== Transcriptional repressor scratch 2 (SCRT2) in Homo sapiens ==

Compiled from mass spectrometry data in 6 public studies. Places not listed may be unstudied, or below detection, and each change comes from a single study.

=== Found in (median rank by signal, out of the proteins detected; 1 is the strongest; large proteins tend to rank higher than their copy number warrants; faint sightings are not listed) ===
- skeletal muscle — #2800 of 5100 (1 study)
- iPSC-derived neuronal cells — #4200 of 7600 (1 study)
- neurons — #4000 of 5800 (1 study)

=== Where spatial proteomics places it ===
- ribosome (UniProt gives nucleus) — iNeurons

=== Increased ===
- day 7 of neuronal induction vs undifferentiated iPSCs [human iPSC-derived cells carrying doxycycline-inducible NGN2, cultured feeder-free]: quantified only in Day 7 neurons (n=3)
- day 14 of neuronal induction vs undifferentiated iPSCs [human iPSC-derived cells carrying doxycycline-inducible NGN2, cultured feeder-free]: quantified only in Day 14 neurons (n=3)
- ALKAL2 (24 h) vs untreated [human NB1 neuroblastoma cells]: 1.6-fold (n=2)

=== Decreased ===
- ALKAL2 with lorlatinib vs ALKAL2 alone, 24 h [human NB1 neuroblastoma cells]: 2-fold (n=2)